Title: Bacillus subtilis nasD Nitrite reductase [NAD(P)H] [P42435]

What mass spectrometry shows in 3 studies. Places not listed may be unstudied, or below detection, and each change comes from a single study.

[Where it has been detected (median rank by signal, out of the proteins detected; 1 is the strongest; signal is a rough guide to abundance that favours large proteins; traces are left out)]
* pellicle biofilm	#650 of 2500 (1 study)
* cultured cells	#1000 of 1900 (2 studies, 690 to 1400)

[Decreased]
* pellicle biofilm of Bacillus subtilis NCIB 3610; 20 h vs 8 h of biofilm growth: 3.8× (n=3)